## Kinase non-catalytic C-lobe domain-containing protein 1 (KNDC1), Homo sapiens

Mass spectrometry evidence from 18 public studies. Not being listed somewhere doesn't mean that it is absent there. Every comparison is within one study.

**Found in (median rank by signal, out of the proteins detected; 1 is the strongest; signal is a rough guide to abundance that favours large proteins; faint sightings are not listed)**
* prefrontal cortex: no. 1500 of 8500 (1 study)
* white matter: no. 2400 of 6900 (1 study)
* perirhinal cortex: no. 2200 of 4900 (1 study)
* dentate gyrus: no. 2500 of 4900 (1 study)
* CA1 region of hippocampus: no. 2700 of 5300 (1 study)
* hippocampus: no. 2700 of 4700 (2 studies, 2500 to 2900)
* temporal cortex: no. 2800 of 5300 (1 study)
* entorhinal cortex: no. 3200 of 4800 (1 study)
* blastocyst: no. 3700 of 5800 (1 study)
* iPSC-derived cardiomyocytes: no. 6900 of 11000 (1 study)

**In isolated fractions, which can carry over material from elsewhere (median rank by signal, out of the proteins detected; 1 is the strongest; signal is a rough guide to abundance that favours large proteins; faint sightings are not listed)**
* C-33 A cells, cytoplasm: no. 490 of 2300 (1 study)
* angular gyrus, sarkosyl-insoluble fraction: no. 1500 of 7500 (1 study)

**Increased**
* human SEM B-cell acute lymphoblastic leukemia cells carrying an auxin-inducible degron on CTCF | CTCF degradation by IAA (48 h) vs untreated | 1.4-fold (n=3)

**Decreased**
* embryoid bodies differentiated from human HS980 embryonic stem cells vs human HS980 embryonic stem cells | embryoid body differentiation vs undifferentiated stem cells | 1.6-fold (n=3)
* laser-microdissected epithelial cells from human fallopian tube lesions and high-grade serous carcinoma | invasive carcinoma vs FOXJ1-negative epithelium | quantified only in FOXJ1 negative (n=6)
* human induced pluripotent stem cells 201B7 vs human dermal fibroblasts HDF1388 in culture | iPSC 201B7 vs parental dermal fibroblasts | 2.6-fold (n=3)
* early-stage non-small cell lung cancer tumours | squamous cell carcinoma vs adenocarcinoma | 1.4-fold (n=32)
* human MNT-1 melanoma cells | Benzyl-alpha-GalNAc vs untreated | 4.4-fold (n=4)
* human pancreatic ductal adenocarcinoma cells | sotorasib (5 days) vs DMSO | 1.8-fold (n=3)

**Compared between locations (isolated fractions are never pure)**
* laser-microdissected epithelial cells from human fallopian tube lesions and high-grade serous carcinoma | FOXJ1-positive vs FOXJ1-negative epithelium | 2.8-fold higher (n=25)

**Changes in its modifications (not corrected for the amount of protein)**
* S313 phosphorylation (Q76NI1): human MIA PaCa-2 cells | 10% serum (10 min) vs untreated | 11-fold higher (n=4)